Escherichia coli cueR – HTH-type transcriptional regulator CueR [P0A9G4]

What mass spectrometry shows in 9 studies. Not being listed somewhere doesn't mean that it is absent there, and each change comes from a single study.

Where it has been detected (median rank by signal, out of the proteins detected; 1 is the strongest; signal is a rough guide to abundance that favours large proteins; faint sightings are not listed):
- cultured cells  #1300 of 2100 (4 studies, 490 to 2000)
- cultured cells (Escherichia coli with Escherichia virus T7)  #1800 of 2700 (1 study)

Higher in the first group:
- Escherichia coli K-12 DH5α cells grown in M9LB medium; exponential phase vs lag phase: 1.5× (n=3)

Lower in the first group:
- Escherichia coli K-12 cells; editing-deficient IleRS vs wild-type IleRS, both with clpB deletion and valine added: 2.2× (n=4)
- Escherichia coli K-12 cells; valine added vs no addition, editing-deficient IleRS with clpB deletion: 2× (n=4)
- Escherichia coli K-12 DH5α cells grown in M9LB medium; early stationary phase vs exponential phase: 1.3× (n=3)
- Escherichia coli K-12 MG1655 cultures; lon E240K suppressor vs rnpA49 parent, both at 30 C: 1.6× (n=2)
- Escherichia coli BW25113 cells grown in Mueller Hinton broth, exponential phase; tolC ybjP double deletion vs wild type, exponential phase: 5.9× (n=3)
- Escherichia coli BW25113 cells grown in Mueller Hinton broth, stationary phase; tolC ybjP double deletion vs wild type, stationary phase: quantified only in WT stationary (n=3)

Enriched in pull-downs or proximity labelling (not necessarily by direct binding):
- soluble lysate of Escherichia coli on Ni-NTA columns; Resc4 pull-down vs column without bait: quantified only in Resc4 bait (n=2)